**22Rv1 prostate cancer cells versus benign RWPE-1 prostate epithelial cells (rows 1–546 of 3278)**

The androgen-receptor-positive prostate cancer line 22Rv1 was compared with RWPE-1, a non-malignant prostate epithelial line immortalized with human papillomavirus 18. Both were grown in minimum essential medium with fetal bovine serum. Because these are unrelated cell lines, the differences combine malignancy, lineage state and each line's own history.

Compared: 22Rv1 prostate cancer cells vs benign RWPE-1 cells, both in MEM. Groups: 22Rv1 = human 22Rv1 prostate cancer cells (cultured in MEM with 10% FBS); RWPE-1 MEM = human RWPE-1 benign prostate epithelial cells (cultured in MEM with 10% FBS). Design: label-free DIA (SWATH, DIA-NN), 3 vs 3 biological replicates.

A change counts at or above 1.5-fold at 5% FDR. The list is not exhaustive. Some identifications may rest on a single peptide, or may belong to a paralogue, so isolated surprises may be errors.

Of 6847 proteins compared, 1538 were higher and 1740 lower in “22Rv1” than in “RWPE-1 MEM”.

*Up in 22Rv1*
Gene	Description	Factor
MARCKSL1	MARCKS-related protein	88×
ALDH5A1	Succinate-semialdehyde dehydrogenase, mitochondrial	39×
PBLD	Phenazine biosynthesis-like domain-containing protein	24×
MB	Myoglobin	20×
PLPP1	Phospholipid phosphatase 1	20×
TUBB3	Tubulin beta-3 chain	18×
SCCPDH	Saccharopine dehydrogenase-like oxidoreductase	16×
PDIA4	Protein disulfide-isomerase A4	15×
RAB3B	Ras-related protein Rab-3B	14×
EPHX2	Bifunctional epoxide hydrolase 2	14×
CHDH	Choline dehydrogenase, mitochondrial	14×
TM7SF2	Delta(14)-sterol reductase TM7SF2	14×
RPL22L1	Ribosomal protein eL22-like	14×
CRELD2	Protein disulfide isomerase CRELD2	12×
MANF	Mesencephalic astrocyte-derived neurotrophic factor	12×
PBK	Lymphokine-activated killer T-cell-originated protein kinase	12×
CYP51A1	Lanosterol 14-alpha demethylase	11×
CHD1L	Chromodomain-helicase-DNA-binding protein 1-like	11×
CRELD1	Protein disulfide isomerase CRELD1	10×
GAA	Lysosomal alpha-glucosidase	10×
IQSEC2	IQ motif and SEC7 domain-containing protein 2	10×
ST3GAL1	CMP-N-acetylneuraminate-beta-galactosamide-alpha-2,3-sialyltransferase 1	9.7×
FDFT1	Squalene synthase	9.4×
ASMTL	Probable bifunctional dTTP/UTP pyrophosphatase/methyltransferase protein	9.3×
CBS	Cystathionine beta-synthase	9×
ACSM3	Acyl-coenzyme A synthetase ACSM3, mitochondrial	9×
MLF2	Myeloid leukemia factor 2	8.9×
DECR2	Peroxisomal 2,4-dienoyl-CoA reductase [(3E)-enoyl-CoA-producing]	8.9×
SLC4A2	Anion exchange protein 2	8.5×
ISYNA1	Inositol-3-phosphate synthase 1	8.5×
DPP4	Dipeptidyl peptidase 4	8.4×
CRAT	Carnitine O-acetyltransferase	8.4×
FECH	Ferrochelatase, mitochondrial	8.3×
ARFGEF3	Brefeldin A-inhibited guanine nucleotide-exchange protein 3	7.6×
ZBTB10	Zinc finger and BTB domain-containing protein 10	7.6×
HDHD2	Haloacid dehalogenase-like hydrolase domain-containing protein 2	7.6×
SDSL	Serine dehydratase-like	7.5×
NT5DC2	5'-nucleotidase domain-containing protein 2	7.4×
NIPSNAP1	Protein NipSnap homolog 1	7.2×
RAD51AP1	RAD51-associated protein 1	7.2×
GDAP1	Ganglioside-induced differentiation-associated protein 1	7.2×
LARS2	Leucine--tRNA ligase, mitochondrial	7×
HSD17B11	Estradiol 17-beta-dehydrogenase 11	6.9×
RTL8A	Retrotransposon Gag-like protein 8A	6.9×
ASRGL1	Isoaspartyl peptidase/L-asparaginase	6.9×
SLC27A3	Long-chain fatty acid transport protein 3	6.9×
TBX3	T-box transcription factor TBX3	6.9×
DPYSL2	Dihydropyrimidinase-related protein 2	6.7×
DDAH1	N(G),N(G)-dimethylarginine dimethylaminohydrolase 1	6.7×
BPHL	Serine hydrolase BPHL	6.7×
UNC119B	Protein unc-119 homolog B	6.6×
CKB	Creatine kinase B-type	6.6×
MAGED2	Melanoma-associated antigen D2	6.4×
MAP1B	Microtubule-associated protein 1B	6.3×
UGT8	2-hydroxyacylsphingosine 1-beta-galactosyltransferase	6.2×
ACP3	Prostatic acid phosphatase	6.2×
TGFB1	Transforming growth factor beta-1 proprotein	6.1×
AVL9	Late secretory pathway protein AVL9 homolog	6.1×
CAMK2B	Calcium/calmodulin-dependent protein kinase type II subunit beta	6×
HSP90B1	Endoplasmin	6×
SEC11C	Signal peptidase complex catalytic subunit SEC11C	5.9×
USP13	Ubiquitin carboxyl-terminal hydrolase 13	5.9×
PODXL	Podocalyxin	5.9×
CDK5	Cyclin-dependent kinase 5	5.8×
FUCA1	Tissue alpha-L-fucosidase	5.8×
AKR1C3	Aldo-keto reductase family 1 member C3	5.8×
STUB1	E3 ubiquitin-protein ligase CHIP	5.8×
UGDH	UDP-glucose 6-dehydrogenase	5.7×
UBE2E2	Ubiquitin-conjugating enzyme E2 E2	5.6×
TBC1D24	TBC1 domain family member 24	5.6×
ERLIN2	Erlin-2	5.6×
UNC13B	Protein unc-13 homolog B	5.6×
ABHD11	sn-1-specific diacylglycerol lipase ABHD11	5.5×
SPATA20	Spermatogenesis-associated protein 20	5.5×
AGAP3	Arf-GAP with GTPase, ANK repeat and PH domain-containing protein 3	5.5×
SUOX	Sulfite oxidase, mitochondrial	5.3×
PLGRKT	Plasminogen receptor (KT)	5.3×
MEST	Mesoderm-specific transcript homolog protein	5.3×
SNX27	Sorting nexin-27	5.3×
RDH11	Retinol dehydrogenase 11	5.2×
ARG2	Arginase-2, mitochondrial	5.2×
AZGP1	Zinc-alpha-2-glycoprotein	5.2×
ENO2	Gamma-enolase	5.1×
SDF2L1	Stromal cell-derived factor 2-like protein 1	5.1×
HAX1	HCLS1-associated protein X-1	5×
NUP210	Nuclear pore membrane glycoprotein 210	4.9×
GSDMD	Gasdermin-D	4.9×
SERPINB6	Serpin B6	4.9×
CDK19	Cyclin-dependent kinase 19	4.9×
DDAH2	Putative hydrolase DDAH2	4.9×
DPP7	Dipeptidyl peptidase 2	4.8×
DDT	D-dopachrome decarboxylase	4.8×
PXMP2	Peroxisomal membrane protein 2	4.8×
LRCH3	DISP complex protein LRCH3	4.8×
GMPPB	Mannose-1-phosphate guanylyltransferase catalytic subunit beta	4.7×
RPL18A	Large ribosomal subunit protein eL20	4.7×
FBXL15	F-box/LRR-repeat protein 15	4.7×
COX18	Cytochrome c oxidase assembly protein COX18, mitochondrial	4.7×
GGH	Gamma-glutamyl hydrolase	4.7×
ANXA6	Annexin A6	4.6×
FAH	Fumarylacetoacetase	4.6×
RB1	Retinoblastoma-associated protein	4.6×
KMT2C	Histone-lysine N-methyltransferase 2C	4.6×
C2CD2L	Phospholipid transfer protein C2CD2L	4.5×
SCO2	Protein SCO2 homolog, mitochondrial	4.5×
IDH1	Isocitrate dehydrogenase [NADP] cytoplasmic	4.5×
EPHB3	Ephrin type-B receptor 3	4.5×
SLC25A20	Mitochondrial carnitine/acylcarnitine carrier protein	4.5×
PCBD1	Pterin-4-alpha-carbinolamine dehydratase	4.5×
ISG15	Ubiquitin-like protein ISG15	4.5×
SLC12A7	Solute carrier family 12 member 7	4.4×
TFRC	Transferrin receptor protein 1	4.4×
GLS2	Glutaminase liver isoform, mitochondrial	4.4×
PDE12	2',5'-phosphodiesterase 12	4.4×
NTPCR	Cancer-related nucleoside-triphosphatase	4.4×
GPT2	Alanine aminotransferase 2	4.4×
HSCB	Iron-sulfur cluster co-chaperone protein HscB	4.4×
TXNRD2	Thioredoxin reductase 2, mitochondrial	4.4×
ACADS	Short-chain specific acyl-CoA dehydrogenase, mitochondrial	4.3×
TIA1	Cytotoxic granule associated RNA binding protein TIA1	4.3×
NCBP2AS2	Protein NCBP2AS2	4.3×
HID1	Protein HID1	4.3×
ALDH6A1	Methylmalonate-semialdehyde/malonate-semialdehyde dehydrogenase [acylating], mitochondrial	4.2×
CAT	Catalase	4.1×
RBP7	Retinoid-binding protein 7	4.1×
EPM2AIP1	EPM2A-interacting protein 1	4.1×
ARSA	Arylsulfatase A	4.1×
PAPSS1	Bifunctional 3'-phosphoadenosine 5'-phosphosulfate synthase 1	4×
NRBP2	Nuclear receptor-binding protein 2	4×
C8orf82	UPF0598 protein C8orf82	4×
ABHD3	Phospholipase ABHD3	4×
NT5DC3	5'-nucleotidase domain-containing protein 3	4×
YBX2	Y-box-binding protein 2	4×
DENND2B	DENN domain-containing protein 2B	4×
ACAA1	3-ketoacyl-CoA thiolase, peroxisomal	4×
PMS2	Mismatch repair endonuclease PMS2	4×

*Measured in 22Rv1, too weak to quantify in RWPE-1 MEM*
Gene	Description	Replicates detected
MAGEA4	Melanoma-associated antigen 4	3/3
MFSD4A	Major facilitator superfamily domain-containing protein 4A	3/3
HSPB6	Heat shock protein beta-6	3/3
RPS4Y1	Small ribosomal subunit protein eS4, Y isoform 1	3/3
CTAG1A	Cancer/testis antigen 1	3/3
VIL1	Villin-1	3/3
TSPAN8	Tetraspanin-8	3/3
FAM161A	Protein FAM161A	3/3
GAMT	Guanidinoacetate N-methyltransferase	3/3
STEAP2	Metalloreductase STEAP2	3/3
GCHFR	GTP cyclohydrolase 1 feedback regulatory protein	3/3
CTAG2	Cancer/testis antigen 2	3/3
LIN7A	Protein lin-7 homolog A	3/3
MAGEA1	Melanoma-associated antigen 1	3/3
SARM1	NAD(+) hydrolase SARM1	3/3
PON1	Serum paraoxonase/arylesterase 1	3/3
SYP	Synaptophysin	3/3
KBTBD11	Kelch repeat and BTB domain-containing protein 11	3/3
RAB39B	Ras-related protein Rab-39B	3/3
GSTM2	Glutathione S-transferase Mu 2	3/3
HNF1A	Hepatocyte nuclear factor 1-alpha	3/3
CERS1	Ceramide synthase 1	3/3
CLGN	Calmegin	3/3
MSI1	RNA-binding protein Musashi homolog 1	3/3
RRAGD	Ras-related GTP-binding protein D	3/3
HOGA1	4-hydroxy-2-oxoglutarate aldolase, mitochondrial	3/3
TMC4	Voltage-gated chloride channel TMC4	3/3
NXF2	Nuclear RNA export factor 2	3/3
IGFBP2	Insulin-like growth factor-binding protein 2	3/3
KLK3	Prostate-specific antigen	3/3
RPAIN	RPA-interacting protein	3/3
FHIT	Bis(5'-adenosyl)-triphosphatase	3/3
SEPTIN5	Septin-5	3/3
AP3B2	AP-3 complex subunit beta-2	3/3
TNFRSF18	Tumor necrosis factor receptor superfamily member 18	3/3
PRKAR2B	cAMP-dependent protein kinase type II-beta regulatory subunit	3/3
DDX3Y	ATP-dependent RNA helicase DDX3Y	3/3
SYT4	Synaptotagmin-4	3/3
PRSS21	Testisin	3/3
AR	Androgen receptor	3/3
CBLN2	Cerebellin-2	3/3
SEPTIN3	Neuronal-specific septin-3	3/3
RCAN3	Calcipressin-3	3/3
MAPK12	Mitogen-activated protein kinase 12	3/3
KIF5C	Kinesin heavy chain isoform 5C	3/3
VGF	Neurosecretory protein VGF	3/3
GALM	Galactose mutarotase	3/3
REEP6	Receptor expression-enhancing protein 6	3/3
GPM6A	Neuronal membrane glycoprotein M6-a	3/3
ARHGAP6	Rho GTPase-activating protein 6	3/3
RAB6B	Ras-related protein Rab-6B	3/3
DEPTOR	DEP domain-containing mTOR-interacting protein	3/3
ACADL	Long-chain specific acyl-CoA dehydrogenase, mitochondrial	3/3
ACTR3B	Actin-related protein 3B	3/3
ASB9	Ankyrin repeat and SOCS box protein 9	3/3
PTPRB	Receptor-type tyrosine-protein phosphatase beta	3/3
HSD3B7	3 beta-hydroxysteroid dehydrogenase type 7	3/3
BCHE	Cholinesterase	3/3
SYNGR1	Synaptogyrin-1	3/3
RASSF3	Ras association domain-containing protein 3	3/3
GUCY1A2	Guanylate cyclase soluble subunit alpha-2	3/3
GAS2	Growth arrest-specific protein 2	3/3
FAAH	Fatty-acid amide hydrolase 1	3/3
PPP1R9A	Neurabin-1	3/3
PFKFB4	6-phosphofructo-2-kinase/fructose-2,6-bisphosphatase 4	3/3
CA8	Carbonic anhydrase-related protein	3/3
FN1	Fibronectin	3/3
CRYM	Ketimine reductase mu-crystallin	3/3
FSD1L	FSD1-like protein	3/3
DNAJA4	DnaJ homolog subfamily A member 4	3/3
LMBR1	Limb region 1 protein homolog	3/3
TMEM263	Transmembrane protein 263	3/3
DIRAS1	GTP-binding protein Di-Ras1	3/3
COLEC12	Collectin-12	3/3
SLAIN1	SLAIN motif-containing protein 1	3/3
C18orf32	UPF0729 protein C18orf32	3/3
FOXA1	Hepatocyte nuclear factor 3-alpha	3/3
PTPRJ	Receptor-type tyrosine-protein phosphatase eta	3/3
PRTFDC1	Phosphoribosyltransferase domain-containing protein 1	3/3
ZNF618	Zinc finger protein 618	3/3
NF2	Merlin	3/3
DENND11	DENN domain-containing protein 11	3/3
CENPV	Centromere protein V	3/3
C3orf33	Protein C3orf33	3/3
EML1	Echinoderm microtubule-associated protein-like 1	3/3
ANKRD40	Ankyrin repeat domain-containing protein 40	3/3
UGT2B10	UDP-glucuronosyltransferase 2B10	3/3
TPTE	Putative tyrosine-protein phosphatase TPTE	3/3
LYRM1	LYR motif-containing protein 1	3/3
ZNF595	Zinc finger protein 595	3/3
MAGEA6	Melanoma-associated antigen 6	3/3
SARAF	Store-operated calcium entry-associated regulatory factor	3/3
VAV3	Guanine nucleotide exchange factor VAV3	3/3
FGF13	Fibroblast growth factor 13	3/3
PLTP	Phospholipid transfer protein	3/3
NAPB	Beta-soluble NSF attachment protein	3/3
GGT7	Glutathione hydrolase 7	3/3
MPDZ	Multiple PDZ domain protein	3/3
MAGEA3/MAGEA12	Melanoma-associated antigen 3	3/3
P3H3	Prolyl 3-hydroxylase 3	3/3
ATAT1	Alpha-tubulin N-acetyltransferase 1	3/3
MME	Neprilysin	3/3
DPYSL4	Dihydropyrimidinase-related protein 4	3/3
PATZ1	POZ-, AT hook-, and zinc finger-containing protein 1	3/3
PPM1E	Protein phosphatase 1E	3/3
NUDT4B	Diphosphoinositol polyphosphate phosphohydrolase NUDT4B	3/3
TNC	Tenascin	3/3
PLA2G4A	Cytosolic phospholipase A2	3/3
HOXB13	Homeobox protein Hox-B13	3/3
TUBB2B	Tubulin beta-2B chain	3/3
F8A1	40-kDa huntingtin-associated protein	3/3
MIS18A	Protein Mis18-alpha	3/3
PARVB	Beta-parvin	3/3
SERPINI1	Neuroserpin	3/3
NCOA6	Nuclear receptor coactivator 6	3/3
MUC13	Mucin-13	3/3
P2RX4	P2X purinoceptor 4	3/3
DSEL	Dermatan-sulfate epimerase-like protein	3/3
ABHD2	Monoacylglycerol lipase ABHD2	3/3
POLI	DNA polymerase iota	3/3
FAM110B	Protein FAM110B	3/3
RUSC1	AP-4 complex accessory subunit RUSC1	3/3
UBR3	E3 ubiquitin-protein ligase UBR3	3/3
PRKACB	cAMP-dependent protein kinase catalytic subunit beta	3/3
STX1A	Syntaxin-1A	3/3
CAPN5	Calpain-5	3/3
CACNA2D1	Voltage-dependent calcium channel subunit alpha-2/delta-1	3/3
CPE	Carboxypeptidase E	3/3
C12orf57	Protein C10	3/3
TTC7B	Tetratricopeptide repeat protein 7B	3/3
AADAT	Kynurenine/alpha-aminoadipate aminotransferase, mitochondrial	3/3
SLC45A3	Solute carrier family 45 member 3	3/3
PARD6A	Partitioning defective 6 homolog alpha	3/3
ROGDI	Protein rogdi homolog	3/3
MAPT	Microtubule-associated protein tau	3/3
NEIL2	Endonuclease 8-like 2	3/3
SLC46A1	Proton-coupled folate transporter	3/3

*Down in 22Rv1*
Gene	Description	Factor
ANXA2	Annexin A2	130×
ANXA1	Annexin A1	110×
ASS1	Argininosuccinate synthase	89×
H1-4	Histone H1.4	82×
S100A6	Protein S100-A6	70×
GSTP1	Glutathione S-transferase P	65×
TACSTD2	Tumor-associated calcium signal transducer 2	63×
SERPINB5	Serpin B5	58×
ANXA8	Annexin A8	55×
MYOF	Myoferlin	41×
AGR2	Anterior gradient protein 2 homolog	40×
AHNAK	Neuroblast differentiation-associated protein AHNAK	39×
S100A10	Protein S100-A10	35×
ITGA6	Integrin alpha-6	29×
HTRA1	Serine protease HTRA1	22×
GSN	Gelsolin	22×
HLA-A	HLA class I histocompatibility antigen, A alpha chain	22×
PDLIM1	PDZ and LIM domain protein 1	21×
CAVIN1	Caveolae-associated protein 1	20×
TJP2	Tight junction protein 2	18×
CAST	Calpastatin	17×
IGFBP3	Insulin-like growth factor-binding protein 3	17×
CAPG	Macrophage-capping protein	16×
KRT19	Keratin, type I cytoskeletal 19	15×
PSMB9	Proteasome subunit beta type-9	14×
C6orf132	Uncharacterized protein C6orf132	14×
PDS5B	Sister chromatid cohesion protein PDS5 homolog B	14×
BASP1	Brain acid soluble protein 1	13×
RTN4	Reticulon-4	12×
CTSC	Dipeptidyl peptidase 1	11×
CAPN2	Calpain-2 catalytic subunit	11×
BCAM	Basal cell adhesion molecule	11×
RIPK4	Receptor-interacting serine/threonine-protein kinase 4	11×
MSH6	DNA mismatch repair protein Msh6	11×
CDKN2A	Cyclin-dependent kinase inhibitor 2A	11×
MAPK13	Mitogen-activated protein kinase 13	11×
S100A11	Protein S100-A11	11×
ALDH1A3	Retinaldehyde dehydrogenase 3	11×
COTL1	Coactosin-like protein	10×
DSP	Desmoplakin	10×
MYO3B	Myosin-IIIb	10×
TP53I3	Quinone oxidoreductase PIG3	10×
MEAK7	MTOR-associated protein MEAK7	10×
RRAS	Ras-related protein R-Ras	10×
SEPTIN10	Septin-10	9.8×
CRABP2	Cellular retinoic acid-binding protein 2	9.8×
SFN	14-3-3 protein sigma	9.8×
KIAA1217	Sickle tail protein homolog	9.7×
ACSF2	Medium-chain acyl-CoA ligase ACSF2, mitochondrial	9.7×
SLC16A3	Monocarboxylate transporter 4	9.7×
MGST1	Microsomal glutathione S-transferase 1	9.7×
SLC43A3	Equilibrative nucleobase transporter 1	9.3×
SERPINB8	Serpin B8	9.2×
STARD13	StAR-related lipid transfer protein 13	9.2×
CD59	CD59 glycoprotein	9.1×
KASH5	Protein KASH5	9.1×
MRE11	Double-strand break repair protein MRE11	9.1×
MGMT	Methylated-DNA--protein-cysteine methyltransferase	9×
GNG12	Guanine nucleotide-binding protein G(I)/G(S)/G(O) subunit gamma-12	8.9×
NQO1	NAD(P)H dehydrogenase [quinone] 1	8.6×
HTATIP2	Protein HTATIP2	8.6×
ECHDC1	Ethylmalonyl-CoA decarboxylase	8.5×
DGKA	Diacylglycerol kinase alpha	8.2×
FSCN1	Fascin	8.1×
PFKP	ATP-dependent 6-phosphofructokinase, platelet type	8.1×
STOM	Stomatin	8×
ALDH2	Aldehyde dehydrogenase, mitochondrial	8×
TAPBP	Tapasin	7.8×
SQOR	Sulfide:quinone oxidoreductase, mitochondrial	7.8×
FAM83H	Protein FAM83H	7.5×
MYO1B	Unconventional myosin-Ib	7.4×
FAM83B	Protein FAM83B	7.4×
AJUBA	LIM domain-containing protein ajuba	7.3×
WLS	Protein wntless homolog	7.3×
MFGE8	Lactadherin	7.3×
ITGA3	Integrin alpha-3	7.3×
CEBPB	CCAAT/enhancer-binding protein beta	7.2×
PTPRK	Receptor-type tyrosine-protein phosphatase kappa	7.2×
GCLC	Glutamate--cysteine ligase catalytic subunit	7.1×
CD82	CD82 antigen	7×
TRIP10	Cdc42-interacting protein 4	7×
BAG3	BAG family molecular chaperone regulator 3	6.9×
CRYBG1	Beta/gamma crystallin domain-containing protein 1	6.9×
HNRNPA3	Heterogeneous nuclear ribonucleoprotein A3	6.8×
PERP	p53 apoptosis effector related to PMP-22	6.8×
DPYSL5	Dihydropyrimidinase-related protein 5	6.7×
JUP	Junction plakoglobin	6.7×
S100P	Protein S100-P	6.7×
EGFR	Epidermal growth factor receptor	6.6×
RAD50	DNA repair protein RAD50	6.6×
KRT7	Keratin, type II cytoskeletal 7	6.5×
THG1L	Probable tRNA(His) guanylyltransferase	6.4×
TACC2	Transforming acidic coiled-coil-containing protein 2	6.4×
PLEKHA1	Pleckstrin homology domain-containing family A member 1	6.3×
LRP10	Low-density lipoprotein receptor-related protein 10	6.2×
CLDN3	Claudin-3	6.1×
EPB41L1	Band 4.1-like protein 1	6×
NIBAN2	Protein Niban 2	6×
CRIP2	Cysteine-rich protein 2	5.9×
EPPK1	Epiplakin	5.9×
ELF1	ETS-related transcription factor Elf-1	5.8×
PI4K2A	Phosphatidylinositol 4-kinase type 2-alpha	5.8×
TMEM51	Transmembrane protein 51	5.8×
S100A8	Protein S100-A8	5.8×
GSDME	Gasdermin-E	5.7×
SWAP70	Switch-associated protein 70	5.7×
CRYBG2	Beta/gamma crystallin domain-containing protein 2	5.7×
SLC12A4	Solute carrier family 12 member 4	5.7×
RPLP1	Large ribosomal subunit protein P1	5.6×
HPSE	Heparanase	5.6×
PLCD3	1-phosphatidylinositol 4,5-bisphosphate phosphodiesterase delta-3	5.6×
ANXA3	Annexin A3	5.5×
MGST3	Glutathione S-transferase 3, mitochondrial	5.4×
MSH2	DNA mismatch repair protein Msh2	5.4×
LAMA5	Laminin subunit alpha-5	5.4×
MACROH2A1	Core histone macro-H2A.1	5.3×
SNCG	Gamma-synuclein	5.3×
TGOLN2	Trans-Golgi network integral membrane protein 2	5.3×
SFXN3	Sideroflexin-3	5.3×
H3-7	Histone H3-7	5.2×
PPL	Periplakin	5.2×
SNCA	Alpha-synuclein	5.1×
IQGAP1	Ras GTPase-activating-like protein IQGAP1	5.1×
LAD1	Ladinin-1	5.1×
MAP2	Microtubule-associated protein 2	5.1×
OAS3	2'-5'-oligoadenylate synthase 3	5.1×
GLRX	Glutaredoxin-1	5.1×
PPP1R13L	RelA-associated inhibitor	5×
SLC7A5	Large neutral amino acids transporter small subunit 1	5×
HK1	Hexokinase-1	5×
TIGAR	Fructose-2,6-bisphosphatase TIGAR	5×
PHLDB2	Pleckstrin homology-like domain family B member 2	5×
CD44	CD44 antigen	4.9×
NDFIP2	NEDD4 family-interacting protein 2	4.9×
ACSS1	Acetyl-coenzyme A synthetase 2-like, mitochondrial	4.9×
SLC25A24	Mitochondrial adenyl nucleotide antiporter SLC25A24	4.8×

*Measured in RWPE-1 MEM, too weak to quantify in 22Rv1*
Gene name	Protein name	Replicates detected
S100A2	Protein S100-A2	3/3
LGALS3	Galectin-3	3/3
PTGES	Prostaglandin E synthase	3/3
CAV1	Caveolin-1	3/3
IL18	Interleukin-18	3/3
S100A14	Protein S100-A14	3/3
ANXA8L1	Annexin A8-like protein 1	3/3
GPNMB	Transmembrane glycoprotein NMB	3/3
MMP14	Matrix metalloproteinase-14	3/3
STEAP4	Metalloreductase STEAP4	3/3
NNMT	Nicotinamide N-methyltransferase	3/3
FHL2	Four and a half LIM domains protein 2	3/3
ARHGDIB	Rho GDP-dissociation inhibitor 2	3/3
ACOT9	Acyl-coenzyme A thioesterase 9, mitochondrial	3/3
LITAF	Lipopolysaccharide-induced tumor necrosis factor-alpha factor	3/3
GDA	Guanine deaminase	3/3
PLP2	Proteolipid protein 2	3/3
PDLIM4	PDZ and LIM domain protein 4	3/3
IFIT3	Interferon-induced protein with tetratricopeptide repeats 3	3/3
PYCARD	Apoptosis-associated speck-like protein containing a CARD	3/3
GPRC5A	Retinoic acid-induced protein 3	3/3
IL1RN	Interleukin-1 receptor antagonist protein	3/3
HMGA1	High mobility group protein HMG-I/HMG-Y	3/3
CYBRD1	Plasma membrane ascorbate-dependent reductase CYBRD1	3/3
COL17A1	Collagen alpha-1(XVII) chain	3/3
IFI16	Gamma-interferon-inducible protein 16	3/3
PROCR	Endothelial protein C receptor	3/3
CAVIN2	Caveolae-associated protein 2	3/3
EHHADH	Peroxisomal bifunctional enzyme	3/3
TMEM40	Transmembrane protein 40	3/3
SDC4	Syndecan-4	3/3
NXN	Nucleoredoxin	3/3
LCN2	Neutrophil gelatinase-associated lipocalin	3/3
PSCA	Prostate stem cell antigen	3/3
IFIT1	Antiviral innate immune response effector IFIT1	3/3
NLRP2	NACHT, LRR and PYD domains-containing protein 2	3/3
IFIT5	Interferon-induced protein with tetratricopeptide repeats 5	3/3
PPP1R14C	Protein phosphatase 1 regulatory subunit 14C	3/3
SAMD9	Sterile alpha motif domain-containing protein 9	3/3
H1-1	Histone H1.1	3/3
TRIM21	E3 ubiquitin-protein ligase TRIM21	3/3
FAM171A2	Protein FAM171A2	3/3
IMUP	Immortalization up-regulated protein	3/3
MLKL	Mixed lineage kinase domain-like protein	3/3
P4HA2	Prolyl 4-hydroxylase subunit alpha-2	3/3
SP100	Nuclear autoantigen Sp-100	3/3
UBE2L6	Ubiquitin/ISG15-conjugating enzyme E2 L6	3/3
FBXO2	F-box only protein 2	3/3
SELENOF	Selenoprotein F	3/3
MET	Hepatocyte growth factor receptor	3/3
OPTN	Optineurin	3/3
MISP	Mitotic interactor and substrate of PLK1	3/3
GPX8	Probable glutathione peroxidase 8	3/3
HLA-B	HLA class I histocompatibility antigen, B alpha chain	3/3
KCTD12	BTB/POZ domain-containing protein KCTD12	3/3
MSH3	DNA mismatch repair protein Msh3	3/3
TRIP6	Thyroid receptor-interacting protein 6	3/3
RAB7B	Ras-related protein Rab-7b	3/3
ELAVL2	ELAV-like protein 2	3/3
PALM2AKAP2	PALM2-AKAP2 fusion protein	3/3
TIMP3	Metalloproteinase inhibitor 3	3/3
TP63	Tumor protein 63	3/3
P3H2	Prolyl 3-hydroxylase 2	3/3
F3	Tissue factor	3/3
PSMB10	Proteasome subunit beta type-10	3/3
CASP4	Caspase-4	3/3
RHOBTB3	Rho-related BTB domain-containing protein 3	3/3
UNC5B	Netrin receptor UNC5B	3/3
TRIM22	E3 ubiquitin-protein ligase TRIM22	3/3
GBP2	Guanylate-binding protein 2	3/3
NECTIN4	Nectin-4	3/3
BST2	Bone marrow stromal antigen 2	3/3
TOR4A	Torsin-4A	3/3
DDX60	Probable ATP-dependent RNA helicase DDX60	3/3
INA	Alpha-internexin	3/3
CAVIN3	Caveolae-associated protein 3	3/3
RASSF5	Ras association domain-containing protein 5	3/3
MFAP3	Microfibril-associated glycoprotein 3	3/3
NMI	N-myc-interactor	3/3
HMG20A	High mobility group protein 20A	3/3
SULT1A1	Sulfotransferase 1A1	3/3
NUDT12	NAD-capped RNA hydrolase NUDT12	3/3
TAGLN	Transgelin	3/3
UCHL1	Ubiquitin carboxyl-terminal hydrolase isozyme L1	3/3
TIMM17B	Mitochondrial import inner membrane translocase subunit Tim17-B	3/3
TBC1D2	TBC1 domain family member 2A	3/3
ACTN2	Alpha-actinin-2	3/3
LY6K	Lymphocyte antigen 6K	3/3
VSIR	V-type immunoglobulin domain-containing suppressor of T-cell activation	3/3
MSLN	Mesothelin	3/3
LAMC2	Laminin subunit gamma-2	3/3
STON2	Stonin-2	3/3
APOL2	Apolipoprotein L2	3/3
LPCAT2	Lysophosphatidylcholine acyltransferase 2	3/3
TINAGL1	Tubulointerstitial nephritis antigen-like	3/3
DGLUCY	D-glutamate cyclase, mitochondrial	3/3
PLPP2	Phospholipid phosphatase 2	3/3
S100A4	Protein S100-A4	3/3
CD55	Complement decay-accelerating factor	3/3
ADRB2	Beta-2 adrenergic receptor	3/3
ENTPD2	Ectonucleoside triphosphate diphosphohydrolase 2	3/3
ABCA12	Glucosylceramide transporter ABCA12	3/3
RBMS1	RNA-binding motif, single-stranded-interacting protein 1	3/3
STK17A	Serine/threonine-protein kinase 17A	3/3
CLCA4	Calcium-activated chloride channel regulator 4	3/3
MAP7D2	MAP7 domain-containing protein 2	3/3
KLF5	Krueppel-like factor 5	3/3
TLR3	Toll-like receptor 3	3/3
FAM241A	Uncharacterized protein FAM241A	3/3
ITPRIP	Inositol 1,4,5-trisphosphate receptor-interacting protein	3/3
SOX15	Transcription factor SOX-15	3/3
MCC	Colorectal mutant cancer protein	3/3
SH2D3A	SH2 domain-containing protein 3A	3/3
CAV2	Caveolin-2	3/3
THBS1	Thrombospondin-1	3/3
ACOT11	Acyl-coenzyme A thioesterase 11	3/3
FUT3/FUT5	3-galactosyl-N-acetylglucosaminide 4-alpha-L-fucosyltransferase FUT3	3/3
SH3PXD2A	SH3 and PX domain-containing protein 2A	3/3
GABARAPL1	Gamma-aminobutyric acid receptor-associated protein-like 1	3/3
APOBEC3C	DNA dC->dU-editing enzyme APOBEC-3C	3/3
SDCBP2	Syntenin-2	3/3
FKBP11	Peptidyl-prolyl cis-trans isomerase FKBP11	3/3
RAET1L/RAET1G/ULBP2	UL16-binding protein 6	3/3
SERPINB2	Plasminogen activator inhibitor 2	3/3
FOSL2	Fos-related antigen 2	3/3
SLFN13	Schlafen family member 13	3/3
STARD5	StAR-related lipid transfer protein 5	3/3
LDAH	Lipid droplet-associated hydrolase	3/3
TMEM184C	Transmembrane protein 184C	3/3
EFEMP1	EGF-containing fibulin-like extracellular matrix protein 1	3/3
CAMK1D	Calcium/calmodulin-dependent protein kinase type 1D	3/3
MSRB3	Methionine-R-sulfoxide reductase B3	3/3
AMPD3	AMP deaminase 3	3/3
SULF2	Extracellular sulfatase Sulf-2	3/3
JAK1	Tyrosine-protein kinase JAK1	3/3
ITGB6	Integrin beta-6	3/3
SCD5	Stearoyl-CoA desaturase 5	3/3

Glutathione S-transferase P, which is typically silenced in prostate cancer, is far lower in 22Rv1. Annexins, S100 proteins, caveolin-1 and other basal or squamous-type epithelial proteins are lower or not detected in 22Rv1. On the other side, 22Rv1 has cancer-testis antigens (MAGEA4, CTAG1A, CTAG2), the prostate-enriched metalloreductase STEAP2, and several peroxisomal and sterol-synthesis enzymes.